Title: Arabidopsis thaliana FTA Protein farnesyltransferase/geranylgeranyltransferase type-1 subunit alpha

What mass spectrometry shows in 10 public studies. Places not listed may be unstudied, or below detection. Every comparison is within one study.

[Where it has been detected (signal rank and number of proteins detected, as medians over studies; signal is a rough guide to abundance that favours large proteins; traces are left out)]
* root	#2500 of 6600 (5 studies, 660 to 4100)
* shoot	#2300 of 5300 (2 studies, 660 to 3900)
* seedling	#2600 of 5500 (2 studies, 2300 to 2900)
* seed	#4500 of 7800 (1 study)

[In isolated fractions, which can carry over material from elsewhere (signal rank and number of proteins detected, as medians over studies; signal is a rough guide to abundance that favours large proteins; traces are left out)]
* cell suspension culture, soluble fraction	#1500 of 6000 (1 study)

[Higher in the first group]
* carbon starvation vs control with carbon, in Arabidopsis thaliana Col-0 plants: 2.1× (n=4)
* carbon starvation vs control with carbon, in atg8 nine-gene mutant, in Arabidopsis thaliana plants: 1.5× (n=4)